Uncharacterized protein (CHLRE_05g241950v5), Chlamydomonas reinhardtii

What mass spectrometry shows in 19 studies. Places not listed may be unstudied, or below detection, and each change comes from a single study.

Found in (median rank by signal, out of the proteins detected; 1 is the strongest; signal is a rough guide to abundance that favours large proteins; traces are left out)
  cultured cells: no. 170 of 2300 (15 studies, middle half 110 to 250)

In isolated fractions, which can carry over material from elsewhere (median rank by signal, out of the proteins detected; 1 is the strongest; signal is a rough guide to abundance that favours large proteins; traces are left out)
  cultured cells, lipid droplets: no. 11 of 390 (1 study)
  cultured cells, thylakoids: no. 52 of 2200 (1 study)
  cultured cells, membranes: no. 79 of 1800 (1 study)
  cultured cells, thylakoid membranes: no. 69 of 1300 (1 study)
  cultured cells, mitochondria: no. 51 of 600 (1 study)
  thylakoids, BN-PAGE gel region: no. 120 of 820 (1 study)

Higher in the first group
  Chlamydomonas reinhardtii CC-4349 cells grown photoautotrophically; very low CO2 (24 h) vs high CO2, in wild type: 1.7x (n=6)
  Chlamydomonas reinhardtii CC-4349 cells grown photoautotrophically; very low CO2 (24 h) vs high CO2, in CP12 deletion mutant: 2.3x (n=6)